Trypanosoma cruzi C4B63_52g143, Multifunctional fusion protein

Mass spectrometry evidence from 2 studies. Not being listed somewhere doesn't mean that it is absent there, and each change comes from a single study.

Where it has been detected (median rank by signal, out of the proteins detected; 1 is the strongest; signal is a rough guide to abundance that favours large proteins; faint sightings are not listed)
cultured cells (Trypanosoma cruzi with Rattus norvegicus)  rank 540 of 3100 (1 study)
trypomastigotes  rank 600 of 2300 (1 study)
cultured cells  rank 750 of 3200 (1 study)

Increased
Trypanosoma cruzi Sylvio X10 metacyclic trypomastigotes purified from culture vs Trypanosoma cruzi Sylvio X10 epimastigotes from axenic culture; metacyclic trypomastigotes vs epimastigotes: 1.7x (n=4)
Trypanosoma cruzi Sylvio X10 amastigotes purified from infected H9-C2 cardiomyocyte cultures vs Trypanosoma cruzi Sylvio X10 epimastigotes from axenic culture; amastigotes vs epimastigotes: 1.4x (n=4)